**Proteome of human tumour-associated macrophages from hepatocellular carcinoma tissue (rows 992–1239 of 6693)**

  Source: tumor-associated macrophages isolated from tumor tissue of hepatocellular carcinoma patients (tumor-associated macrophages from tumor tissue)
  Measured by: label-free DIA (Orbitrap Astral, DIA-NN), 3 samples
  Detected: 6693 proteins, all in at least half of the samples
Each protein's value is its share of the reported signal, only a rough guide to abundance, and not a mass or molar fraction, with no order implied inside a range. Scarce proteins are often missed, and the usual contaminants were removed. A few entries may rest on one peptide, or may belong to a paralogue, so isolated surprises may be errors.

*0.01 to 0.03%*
  AATF Protein AATF
  ABHD10 Palmitoyl-protein thioesterase ABHD10, mitochondrial
  ACAA1 3-ketoacyl-CoA thiolase, peroxisomal
  ACADS Short-chain specific acyl-CoA dehydrogenase, mitochondrial
  ACLY ATP-citrate synthase
  ACOT1 Acyl-coenzyme A thioesterase 1
  ACOT9 Acyl-coenzyme A thioesterase 9, mitochondrial
  AHCY Adenosylhomocysteinase
  AKR1B1 Aldo-keto reductase family 1 member B1
  ANKLE2 Ankyrin repeat and LEM domain-containing protein 2
  ANKRD17 Ankyrin repeat domain-containing protein 17
  ANP32E Acidic leucine-rich nuclear phosphoprotein 32 family member E
  AP1B1 AP-1 complex subunit beta-1
  APBB1IP Amyloid beta A4 precursor protein-binding family B member 1-interacting protein
  APOC1 Apolipoprotein C1
  APRT Adenine phosphoribosyltransferase
  ATAD3A ATPase family AAA domain-containing protein 3A
  ATAD3B ATPase family AAA domain-containing protein 3B
  ATP1B3 Sodium/potassium-transporting ATPase subunit beta-3
  ATP5MJ ATP synthase F(0) complex subunit j, mitochondrial
  ATP6AP1 V-type proton ATPase subunit S1
  ATP6AP2 Renin receptor
  ATP6V0D2 V-type proton ATPase subunit d 2
  B3GAT3 Galactosylgalactosylxylosylprotein 3-beta-glucuronosyltransferase 3
  BCAT2 Branched-chain-amino-acid aminotransferase, mitochondrial
  BCL7C BAF chromatin remodeling complex subunit BCL7C
  BRIX1 Ribosome biogenesis protein BRX1 homolog
  BTF3 Transcription factor BTF3
  BUB3 Mitotic checkpoint protein BUB3
  CBX1 Chromobox protein homolog 1
  CCAR1 Cell division cycle and apoptosis regulator protein 1
  CCDC30 Coiled-coil domain containing 30
  CCDC6 Coiled-coil domain-containing protein 6
  CD81 CD81 antigen
  CDC42 Cell division control protein 42 homolog
  CEP162 Centrosomal protein of 162 kDa
  CHID1 Chitinase domain-containing protein 1
  CHMP5 Charged multivesicular body protein 5
  CHP1 Calcineurin B homologous protein 1
  CHRAC1 Chromatin accessibility complex protein 1
  CLIC4 Chloride intracellular channel protein 4
  CLPB Mitochondrial disaggregase
  CNDP2 Cytosolic non-specific dipeptidase
  COPE Coatomer subunit epsilon
  COX20 Cytochrome c oxidase assembly protein COX20, mitochondrial
  COX6A1 Cytochrome c oxidase subunit 6A1, mitochondrial
  CRTAP Cartilage-associated protein
  CST3 Cystatin-C
  CTPS1 CTP synthase 1
  DAB2 Disabled homolog 2
  DBT Lipoamide acyltransferase component of branched-chain alpha-keto acid dehydrogenase complex, mitochondrial
  DDB2 DNA damage-binding protein 2
  DNAH8 Dynein axonemal heavy chain 8
  DNAJA3 DnaJ homolog subfamily A member 3, mitochondrial
  EIF1B Eukaryotic translation initiation factor 1b
  EIF3J Eukaryotic translation initiation factor 3 subunit J
  EIF4E Eukaryotic translation initiation factor 4E
  ELOB Elongin-B
  ELOC Elongin-C
  EPB41L2 Band 4.1-like protein 2
  ERO1A ERO1-like protein alpha
  FERMT3 Fermitin family homolog 3
  FIS1 Mitochondrial fission 1 protein
  FKBP5 Peptidyl-prolyl cis-trans isomerase FKBP5
  GARS1 Glycine--tRNA ligase
  GDF15 Growth/differentiation factor 15
  GFM1 Elongation factor G, mitochondrial
  GLA Alpha-galactosidase A
  GLB1 Beta-galactosidase
  GLB1L Beta-galactosidase-1-like protein
  GLRX5 Glutaredoxin-related protein 5, mitochondrial
  GMFG Glia maturation factor gamma
  GNG5 Guanine nucleotide-binding protein G(I)/G(S)/G(O) subunit gamma-5
  GRB2 Growth factor receptor-bound protein 2
  GRN Granulin precursor
  GSR Glutathione reductase, mitochondrial
  GTF2I General transcription factor II-I
  H2AC4 Histone H2A type 1-B/E
  HARS2 Histidine--tRNA ligase, mitochondrial
  HBG1 Hemoglobin subunit gamma-1
  HIBADH 3-hydroxyisobutyrate dehydrogenase, mitochondrial
  HK1 Hexokinase-1
  HLX H2.0 like homeobox
  HMGA2 High mobility group protein HMGI-C
  HMGCL Hydroxymethylglutaryl-CoA lyase, mitochondrial
  HP1BP3 Heterochromatin protein 1-binding protein 3
  HSDL2 Hydroxysteroid dehydrogenase-like protein 2
  HSPA1B Heat shock protein family A (Hsp70) member 1B
  HTRA2 Serine protease HTRA2, mitochondrial
  HTRA3 Serine protease HTRA3
  IARS2 Isoleucine--tRNA ligase, mitochondrial
  IGF2R Cation-independent mannose-6-phosphate receptor
  IL1B Interleukin-1 beta
  INTS9 Integrator complex subunit 9
  ITGA5 Integrin alpha-5
  KIF5B Kinesin-1 heavy chain
  KPNB1 Importin subunit beta-1
  LACTB Serine beta-lactamase-like protein LACTB, mitochondrial
  LEMD3 Inner nuclear membrane protein Man1
  LRRFIP1 Leucine-rich repeat flightless-interacting protein 1
  LSM8 U6 snRNA-associated Sm-like protein LSm8
  LUC7L2 Putative RNA-binding protein Luc7-like 2
  LYSMD3 LysM and putative peptidoglycan-binding domain-containing protein 3
  MACF1 Microtubule actin crosslinking factor 1
  MAK16 Protein MAK16 homolog
  MAT2B Methionine adenosyltransferase 2 subunit beta
  MBNL2 Muscleblind-like protein 2
  MCM2 DNA replication licensing factor MCM2
  MRPL41 Large ribosomal subunit protein mL41
  MRPL45 Large ribosomal subunit protein mL45
  MRPS10 Small ribosomal subunit protein uS10m
  MRPS23 Small ribosomal subunit protein mS23
  MRPS28 Small ribosomal subunit protein bS1m
  MRTO4 mRNA turnover protein 4 homolog
  MSRA Mitochondrial peptide methionine sulfoxide reductase
  MYH11 Myosin-11
  NAGA Alpha-N-acetylgalactosaminidase
  NANS N-acetylneuraminate-9-phosphate synthase
  NAXE NAD(P)H-hydrate epimerase
  NCBP2 Nuclear cap-binding protein subunit 2
  NCOA5 Nuclear receptor coactivator 5
  NDUFAF3 NADH dehydrogenase [ubiquinone] 1 alpha subcomplex assembly factor 3
  NDUFB11 NADH dehydrogenase [ubiquinone] 1 beta subcomplex subunit 11, mitochondrial
  NDUFB4 NADH dehydrogenase [ubiquinone] 1 beta subcomplex subunit 4
  NDUFS2 NADH dehydrogenase [ubiquinone] iron-sulfur protein 2, mitochondrial
  NDUFV1 NADH dehydrogenase [ubiquinone] flavoprotein 1, mitochondrial
  NEDD8 Ubiquitin-like protein NEDD8
  NEU1 Sialidase-1
  NHP2 H/ACA ribonucleoprotein complex subunit 2
  NLN Neurolysin, mitochondrial
  NNT NAD(P) transhydrogenase, mitochondrial
  NOL7 U3 small nucleolar RNA-associated protein NOL7
  NOP10 H/ACA ribonucleoprotein complex subunit 3
  NOP56 Nucleolar protein 56
  NPC1 NPC intracellular cholesterol transporter 1
  NUDC Nuclear migration protein nudC
  NUDT5 ADP-sugar pyrophosphatase
  NUP153 Nuclear pore complex protein Nup153
  NUP35 Nucleoporin NUP35
  NUP43 Nucleoporin Nup43
  NUP50 Nuclear pore complex protein Nup50
  NUP62 Nuclear pore glycoprotein p62
  NUTF2 Nuclear transport factor 2
  OAT Ornithine aminotransferase, mitochondrial
  OSTM1 Osteopetrosis-associated transmembrane protein 1
  OXCT1 Succinyl-CoA:3-ketoacid coenzyme A transferase 1, mitochondrial
  PAFAH1B2 Platelet-activating factor acetylhydrolase IB subunit alpha2
  PC Pyruvate carboxylase, mitochondrial
  PCK1 Phosphoenolpyruvate carboxykinase, cytosolic [GTP]
  PCMT1 Protein-L-isoaspartate(D-aspartate) O-methyltransferase
  PCYOX1 Prenylcysteine oxidase 1
  PCYOX1L Prenylcysteine oxidase 1-like
  PDCD6IP Programmed cell death 6-interacting protein
  PDXK Pyridoxal kinase
  PHF5A PHD finger-like domain-containing protein 5A
  PLAUR Urokinase plasminogen activator surface receptor
  PLCH1 1-phosphatidylinositol 4,5-bisphosphate phosphodiesterase eta-1
  PLEC Plectin
  PLIN2 Perilipin-2
  PNPLA8 Calcium-independent phospholipase A2-gamma
  POLDIP3 Polymerase delta-interacting protein 3
  POLE3 DNA polymerase epsilon subunit 3
  POLG2 DNA polymerase subunit gamma-2
  PPIE Peptidyl-prolyl cis-trans isomerase E
  PPP1R7 Protein phosphatase 1 regulatory subunit 7
  PRMT1 Protein arginine N-methyltransferase 1
  PSIP1 PC4 and SFRS1-interacting protein
  PSMA6 Proteasome subunit alpha type-6
  PSMB4 Proteasome subunit beta type-4
  PSMC2 26S proteasome regulatory subunit 7
  PSMC4 26S proteasome regulatory subunit 6B
  PSMD11 26S proteasome non-ATPase regulatory subunit 11
  PSMD2 26S proteasome non-ATPase regulatory subunit 2
  PSMD7 26S proteasome non-ATPase regulatory subunit 7
  PSMD8 26S proteasome non-ATPase regulatory subunit 8
  RAB2A Ras-related protein Rab-2A
  RAB5A Ras-related protein Rab-5A
  RAD23A UV excision repair protein RAD23 homolog A
  RAE1 mRNA export factor RAE1
  RANBP3 RAN binding protein 3
  RAVER1 Ribonucleoprotein, PTB binding 1
  RBP4 Retinol-binding protein
  RCN2 Reticulocalbin-2
  RHOA Transforming protein RhoA
  RPL13 Large ribosomal subunit protein eL13
  RPL13A Large ribosomal subunit protein uL13
  RPL24 Large ribosomal subunit protein eL24
  RPL26L1 Ribosomal protein uL24-like
  RPL27 Large ribosomal subunit protein eL27
  RPL36 Large ribosomal subunit protein eL36
  RPL37 Large ribosomal subunit protein eL37
  RPL6 Large ribosomal subunit protein eL6
  RPL7 Large ribosomal subunit protein uL30
  RPL9 Large ribosomal subunit protein uL6
  RPN2 Dolichyl-diphosphooligosaccharide--protein glycosyltransferase subunit 2
  RPRD1B Regulation of nuclear pre-mRNA domain-containing protein 1B
  RPS13 Small ribosomal subunit protein uS15
  RPS18 Small ribosomal subunit protein uS13
  RPS23 Small ribosomal subunit protein uS12
  RPS29 Small ribosomal subunit protein uS14
  RPS5 Small ribosomal subunit protein uS7
  RPS6KA3 Ribosomal protein S6 kinase alpha-3
  RSU1 Ras suppressor protein 1
  SAP30BP SAP30-binding protein
  SAR1A Small COPII coat GTPase SAR1A
  SCG3 Secretogranin-3
  SEC61B Protein transport protein Sec61 subunit beta
  SELENOF Selenoprotein F
  SEPHS1 Selenide, water dikinase 1
  SF3B1 Splicing factor 3B subunit 1
  SF3B4 Splicing factor 3B subunit 4
  SH3BGRL Adapter SH3BGRL
  SIL1 Nucleotide exchange factor SIL1
  SLAMF8 SLAM family member 8
  SMC1A Structural maintenance of chromosomes protein 1A
  SMIM20 Small integral membrane protein 20
  SNW1 SNW domain-containing protein 1
  SRRT Serrate RNA effector molecule homolog
  ST13P4 Putative protein FAM10A4
  SULT1A1 Sulfotransferase 1A1
  SUMO1P1 Small ubiquitin-related modifier 5
  SUPT16H FACT complex subunit SPT16
  SUPT5H Transcription elongation factor SPT5
  TFAM Transcription factor A, mitochondrial
  TGOLN2 Trans-golgi network protein 2
  TK2 Thymidine kinase 2, mitochondrial
  TMED2 Transmembrane emp24 domain-containing protein 2
  TMED4 Transmembrane emp24 domain-containing protein 4
  TMX1 Thioredoxin-related transmembrane protein 1
  TOMM40 Mitochondrial import receptor subunit TOM40 homolog
  TOPAZ1 Protein TOPAZ1
  TPD52L2 Tumor protein D54
  TPM2 Beta tropomyosin isoform
  TRIM6-TRIM34 TRIM6-TRIM34 readthrough
  TRMT10C tRNA methyltransferase 10 homolog C
  TSPO Translocator protein
  TTC23L Tetratricopeptide repeat protein 23-like
  TUBB2B Tubulin beta-2B chain
  TXNL1 Thioredoxin-like protein 1
  UBA2 SUMO-activating enzyme subunit 2
  UBA3 NEDD8-activating enzyme E1 catalytic subunit
  UROD Uroporphyrinogen decarboxylase
  USP14 Ubiquitin carboxyl-terminal hydrolase 14
  VARS1 Valine--tRNA ligase
  VCL Vinculin
  VPS45 Vacuolar protein sorting-associated protein 45
  WDR35 WD repeat-containing protein 35
  XRN2 5'-3' exoribonuclease 2